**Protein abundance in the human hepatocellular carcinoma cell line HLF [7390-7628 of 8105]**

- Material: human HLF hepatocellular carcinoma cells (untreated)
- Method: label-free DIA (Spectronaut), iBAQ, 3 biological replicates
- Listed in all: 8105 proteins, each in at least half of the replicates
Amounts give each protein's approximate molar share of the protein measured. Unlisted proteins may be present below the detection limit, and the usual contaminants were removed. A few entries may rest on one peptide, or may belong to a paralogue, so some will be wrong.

rank,gene,protein_name,share (ppm)
7390,SOCS6,Suppressor of cytokine signaling 6,0.41
7391,LMBRD1,Lysosomal cobalamin transport escort protein LMBD1,0.41
7392,FLRT3,Leucine-rich repeat transmembrane protein FLRT3,0.41
7393,ESRRA,Steroid hormone receptor ERR1,0.4
7394,NSUN7,Putative methyltransferase NSUN7,0.4
7395,MT1E,Metallothionein-1E,0.4
7396,APC,Adenomatous polyposis coli protein,0.4
7397,SPIN4,Spindlin-4,0.4
7398,ZNF48,Zinc finger protein 48,0.4
7399,DOCK11,Dedicator of cytokinesis protein 11,0.4
7400,FOSL2,Fos-related antigen 2,0.4
7401,COP1,E3 ubiquitin-protein ligase COP1,0.4
7402,HERC1,Probable E3 ubiquitin-protein ligase HERC1,0.4
7403,DDR2,Discoidin domain-containing receptor 2,0.4
7404,ZNF564,Zinc finger protein 564,0.4
7405,BACH1,Transcription regulator protein BACH1,0.4
7406,SSBP4,Single-stranded DNA-binding protein 4,0.4
7407,SNAPC1,snRNA-activating protein complex subunit 1,0.4
7408,LRRC28,Leucine-rich repeat-containing protein 28,0.39
7409,PLEKHH2,Pleckstrin homology domain-containing family H member 2,0.39
7410,GLI3,Transcriptional activator GLI3,0.39
7411,SGK3,Serine/threonine-protein kinase Sgk3,0.39
7412,PACRGL,PACRG-like protein,0.39
7413,PLCL2,Inactive phospholipase C-like protein 2,0.39
7414,NEURL4,Neuralized-like protein 4,0.39
7415,TYW1,S-adenosyl-L-methionine-dependent tRNA 4-demethylwyosine synthase TYW1,0.39
7416,GPSM1,G-protein-signaling modulator 1,0.39
7417,NEBL,Nebulette,0.39
7418,ANGEL2,Protein angel homolog 2,0.39
7419,AWAT1,Acyl-CoA wax alcohol acyltransferase 1,0.39
7420,CROCC,Rootletin,0.39
7421,DNAI4,Dynein axonemal intermediate chain 4,0.39
7422,SMCR8,Guanine nucleotide exchange protein SMCR8,0.39
7423,RNPC3,RNA-binding region-containing protein 3,0.39
7424,SHROOM1,Protein Shroom1,0.38
7425,ARFGEF3,Brefeldin A-inhibited guanine nucleotide-exchange protein 3,0.38
7426,EPHB4,Ephrin type-B receptor 4,0.38
7427,SHQ1,Protein SHQ1 homolog,0.38
7428,AEN,Apoptosis-enhancing nuclease,0.38
7429,SOX6,Transcription factor SOX-6,0.38
7430,ATP1B4,Protein ATP1B4,0.38
7431,LIMK2,LIM domain kinase 2,0.38
7432,EFHC1,EF-hand domain-containing protein 1,0.38
7433,FERMT3,Fermitin family homolog 3,0.38
7434,HEATR5A,HEAT repeat-containing protein 5A,0.38
7435,KLHDC3,Kelch domain-containing protein 3,0.37
7436,SORCS3,VPS10 domain-containing receptor SorCS3,0.37
7437,THAP3,THAP domain-containing protein 3,0.37
7438,ZBTB33,Transcriptional regulator Kaiso,0.37
7439,WDR24,GATOR2 complex protein WDR24,0.37
7440,ZCCHC13,Zinc finger CCHC domain-containing protein 13,0.37
7441,SLC44A2,Choline transporter-like protein 2,0.37
7442,BNIP2,BCL2/adenovirus E1B 19 kDa protein-interacting protein 2,0.37
7443,UGT2A2,UDP-glucuronosyltransferase 2A2,0.37
7444,PCK1,"Phosphoenolpyruvate carboxykinase, cytosolic [GTP]",0.36
7445,EMILIN1,EMILIN-1,0.36
7446,CRH,Corticoliberin,0.36
7447,KAT6A,Histone acetyltransferase KAT6A,0.36
7448,CACNA2D1,Voltage-dependent calcium channel subunit alpha-2/delta-1,0.36
7449,DOK2,Docking protein 2,0.36
7450,PCGF5,Polycomb group RING finger protein 5,0.36
7451,KCTD18,BTB/POZ domain-containing protein KCTD18,0.36
7452,CSNK1G2,Casein kinase I isoform gamma-2,0.36
7453,DLG5,Disks large homolog 5,0.36
7454,ENTR1,Endosome-associated-trafficking regulator 1,0.36
7455,VAV3,Guanine nucleotide exchange factor VAV3,0.36
7456,TRIM9,E3 ubiquitin-protein ligase TRIM9,0.36
7457,KCTD7,BTB/POZ domain-containing protein KCTD7,0.36
7458,DENND4A,C-myc promoter-binding protein,0.35
7459,MSH5,MutS protein homolog 5,0.35
7460,ESCO1,N-acetyltransferase ESCO1,0.35
7461,RIMKLB,Beta-citrylglutamate synthase B,0.35
7462,ELK3,ETS domain-containing protein Elk-3,0.35
7463,TUBAL3,Tubulin alpha chain-like 3,0.35
7464,LRRC14,Leucine-rich repeat-containing protein 14,0.35
7465,CFI,Complement factor I,0.35
7466,TKTL2,Transketolase-like protein 2,0.35
7467,NBEAL1,Neurobeachin-like protein 1,0.35
7468,FNIP2,Folliculin-interacting protein 2,0.35
7469,MLF1,Myeloid leukemia factor 1,0.35
7470,PASD1,Circadian clock protein PASD1,0.35
7471,MTARC2,Mitochondrial amidoxime reducing component 2,0.35
7472,AP4B1,AP-4 complex subunit beta-1,0.35
7473,RNASET2,Ribonuclease T2,0.35
7474,RC3H2,Roquin-2,0.35
7475,SLC43A3,Equilibrative nucleobase transporter 1,0.35
7476,TRAPPC10,Trafficking protein particle complex subunit 10,0.35
7477,CD276,CD276 antigen,0.35
7478,DOP1B,Protein DOP1B,0.35
7479,DGAT1,Diacylglycerol O-acyltransferase 1,0.34
7480,NUDT18,8-oxo-dGDP phosphatase NUDT18,0.34
7481,CNNM4,Metal transporter CNNM4,0.34
7482,MED26,Mediator of RNA polymerase II transcription subunit 26,0.34
7483,UBN1,Ubinuclein-1,0.34
7484,TFDP3,Transcription factor Dp family member 3,0.34
7485,NRBP2,Nuclear receptor-binding protein 2,0.34
7486,TMCO3,Transmembrane and coiled-coil domain-containing protein 3,0.34
7487,SLC38A9,Neutral amino acid transporter 9,0.34
7488,GIGYF1,GRB10-interacting GYF protein 1,0.34
7489,MTCL3,Microtubule cross-linking factor 3,0.34
7490,CNOT6,CCR4-NOT transcription complex subunit 6,0.34
7491,DTNA,Dystrobrevin alpha,0.34
7492,CTBS,Di-N-acetylchitobiase,0.34
7493,MBD4,Methyl-CpG-binding domain protein 4,0.34
7494,ZFHX4,Zinc finger homeobox protein 4,0.34
7495,AMBRA1,Activating molecule in BECN1-regulated autophagy protein 1,0.33
7496,LAMB3,Laminin subunit beta-3,0.33
7497,TRNP1,TMF-regulated nuclear protein 1,0.33
7498,DENND11,DENN domain-containing protein 11,0.33
7499,CC2D2A,Coiled-coil and C2 domain-containing protein 2A,0.33
7500,CERCAM,Inactive glycosyltransferase 25 family member 3,0.33
7501,TTC7A,Tetratricopeptide repeat protein 7A,0.33
7502,CPAP,Centrosomal P4.1-associated protein,0.33
7503,HYLS1,Centriolar and ciliogenesis-associated protein HYLS1,0.33
7504,TSHZ3,Teashirt homolog 3,0.33
7505,JMJD1C,Probable JmjC domain-containing histone demethylation protein 2C,0.33
7506,DNAH3,Dynein axonemal heavy chain 3,0.32
7507,TANC1,Protein TANC1,0.32
7508,PCGF2,Polycomb group RING finger protein 2,0.32
7509,INO80,Chromatin-remodeling ATPase INO80,0.32
7510,CARD9,Caspase recruitment domain-containing protein 9,0.32
7511,ZKSCAN1,Zinc finger protein with KRAB and SCAN domains 1,0.32
7512,NR2F2,COUP transcription factor 2,0.32
7513,ABCB4,Phosphatidylcholine translocator ABCB4,0.32
7514,KLF3,Krueppel-like factor 3,0.32
7515,CLCN6,H(+)/Cl(-) exchange transporter 6,0.32
7516,DNASE1L1,Deoxyribonuclease-1-like 1,0.32
7517,CABIN1,Calcineurin-binding protein cabin-1,0.32
7518,DNMT3B,DNA (cytosine-5)-methyltransferase 3B,0.32
7519,SPTBN2,"Spectrin beta chain, non-erythrocytic 2",0.32
7520,GPR15,G-protein coupled receptor 15,0.32
7521,RWDD2B,RWD domain-containing protein 2B,0.31
7522,ARHGEF39,Rho guanine nucleotide exchange factor 39,0.31
7523,TMEM161A,Transmembrane protein 161A,0.31
7524,ZNF639,Zinc finger protein 639,0.31
7525,DOLPP1,Dolichyldiphosphatase 1,0.31
7526,GGNBP2,Gametogenetin-binding protein 2,0.31
7527,LGSN,Lengsin,0.31
7528,NEK10,Serine/threonine-protein kinase Nek10,0.31
7529,PCDHB3,Protocadherin beta-3,0.31
7530,PNMA6A,Paraneoplastic antigen-like protein 6A,0.31
7531,ST3GAL5,"Lactosylceramide alpha-2,3-sialyltransferase",0.31
7532,PHKA1,"Phosphorylase b kinase regulatory subunit alpha, skeletal muscle isoform",0.31
7533,AHI1,Jouberin,0.31
7534,CDR2L,Cerebellar degeneration-related protein 2-like,0.31
7535,LRRK2,Leucine-rich repeat serine/threonine-protein kinase 2,0.31
7536,USP30,Ubiquitin carboxyl-terminal hydrolase 30,0.31
7537,DLG2,Disks large homolog 2,0.31
7538,BBS7,BBSome complex member BBS7,0.31
7539,SNAP91,Clathrin coat assembly protein AP180,0.31
7540,PAN3,PAN2-PAN3 deadenylation complex subunit PAN3,0.31
7541,NCAM1,Neural cell adhesion molecule 1,0.3
7542,TSKU,Tsukushi,0.3
7543,FANCA,Fanconi anemia group A protein,0.3
7544,WASHC2C,WASH complex subunit 2C,0.3
7545,ABCA3,Phospholipid-transporting ATPase ABCA3,0.3
7546,PRR36,Proline-rich protein 36,0.3
7547,MAML1,Mastermind-like protein 1,0.3
7548,PAN2,PAN2-PAN3 deadenylation complex catalytic subunit PAN2,0.3
7549,STX11,Syntaxin-11,0.3
7550,ATF3,Cyclic AMP-dependent transcription factor ATF-3,0.29
7551,KDM4B,Lysine-specific demethylase 4B,0.29
7552,FANCB,Fanconi anemia group B protein,0.29
7553,LSM11,U7 snRNA-associated Sm-like protein LSm11,0.29
7554,ZBTB40,Zinc finger and BTB domain-containing protein 40,0.29
7555,ZMYND19,Zinc finger MYND domain-containing protein 19,0.29
7556,PIAS3,E3 SUMO-protein ligase PIAS3,0.29
7557,CEP170B,Centrosomal protein of 170 kDa protein B,0.29
7558,WHR1,Winged helix repair factor 1,0.29
7559,TMEM242,Transmembrane protein 242,0.29
7560,FCSK,L-fucose kinase,0.28
7561,HAL,Histidine ammonia-lyase,0.28
7562,ZBTB11,Zinc finger and BTB domain-containing protein 11,0.28
7563,DHRSX,Polyprenol dehydrogenase,0.28
7564,NEO1,Neogenin,0.28
7565,FAM83H,Protein FAM83H,0.28
7566,GRAMD2B,GRAM domain-containing protein 2B,0.28
7567,ASH1L,Histone-lysine N-methyltransferase ASH1L,0.28
7568,SLC20A2,Sodium-dependent phosphate transporter 2,0.28
7569,MYT1L,Myelin transcription factor 1-like protein,0.28
7570,WEE1,Wee1-like protein kinase,0.28
7571,DES,Desmin,0.28
7572,DAB2IP,Disabled homolog 2-interacting protein,0.28
7573,CGNL1,Cingulin-like protein 1,0.28
7574,DENND3,DENN domain-containing protein 3,0.27
7575,VEZF1,Vascular endothelial zinc finger 1,0.27
7576,NRDE2,Nuclear exosome regulator NRDE2,0.27
7577,DPF3,Zinc finger protein DPF3,0.27
7578,ZFP64,Zinc finger protein 64,0.27
7579,CYFIP2,Cytoplasmic FMR1-interacting protein 2,0.27
7580,STARD3,StAR-related lipid transfer protein 3,0.27
7581,WDR20,WD repeat-containing protein 20,0.27
7582,KIF4B,Chromosome-associated kinesin KIF4B,0.27
7583,FOXO3,Forkhead box protein O3,0.27
7584,ADAT1,tRNA-specific adenosine deaminase 1,0.27
7585,HACE1,E3 ubiquitin-protein ligase HACE1,0.27
7586,GTF2H2C,General transcription factor IIH subunit 2-like protein,0.27
7587,NAALAD2,N-acetylated-alpha-linked acidic dipeptidase 2,0.27
7588,MT1F,Metallothionein-1F,0.27
7589,CTSV,Cathepsin L2,0.27
7590,SMUG1,Single-strand selective monofunctional uracil DNA glycosylase,0.27
7591,EFR3B,Protein EFR3 homolog B,0.27
7592,MYORG,Myogenesis-regulating glycosidase,0.27
7593,KCNK12,Potassium channel subfamily K member 12,0.27
7594,GCNT1,"Beta-1,3-galactosyl-O-glycosyl-glycoprotein beta-1,6-N-acetylglucosaminyltransferase",0.26
7595,PRIMPOL,DNA-directed primase/polymerase protein,0.26
7596,LRRC7,Leucine-rich repeat-containing protein 7,0.26
7597,ANKAR,Ankyrin and armadillo repeat-containing protein,0.26
7598,MAST2,Microtubule-associated serine/threonine-protein kinase 2,0.26
7599,GRAMD1A,Protein Aster-A,0.26
7600,APOL1,Apolipoprotein L1,0.26
7601,RIN2,Ras and Rab interactor 2,0.26
7602,MEF2C,Myocyte-specific enhancer factor 2C,0.26
7603,SNAPC2,snRNA-activating protein complex subunit 2,0.26
7604,SPTLC3,Serine palmitoyltransferase 3,0.26
7605,FBXL19,F-box/LRR-repeat protein 19,0.26
7606,ENGASE,Cytosolic endo-beta-N-acetylglucosaminidase,0.26
7607,SLFN14,Protein SLFN14,0.26
7608,ASPM,Abnormal spindle-like microcephaly-associated protein,0.26
7609,NAV2,Neuron navigator 2,0.26
7610,CD163L1,Scavenger receptor cysteine-rich type 1 protein M160,0.26
7611,BNIP3,BCL2/adenovirus E1B 19 kDa protein-interacting protein 3,0.26
7612,TMEM120B,Transmembrane protein 120B,0.26
7613,ALX1,ALX homeobox protein 1,0.26
7614,AGO4,Protein argonaute-4,0.26
7615,DNAAF2,Protein kintoun,0.26
7616,AGTPBP1,Cytosolic carboxypeptidase 1,0.26
7617,ZNF883,Zinc finger protein 883,0.25
7618,BDP1,Transcription factor TFIIIB component B'' homolog,0.25
7619,EPHA4,Ephrin type-A receptor 4,0.25
7620,E2F3,Transcription factor E2F3,0.25
7621,ZNF646,Zinc finger protein 646,0.25
7622,CNNM2,Metal transporter CNNM2,0.25
7623,PEX12,Peroxisome assembly protein 12,0.25
7624,IDNK,Probable gluconokinase,0.25
7625,RFTN2,Raftlin-2,0.25
7626,CD5L,CD5 antigen-like,0.25
7627,TFPI2,Tissue factor pathway inhibitor 2,0.25
7628,PROS1,Vitamin K-dependent protein S,0.25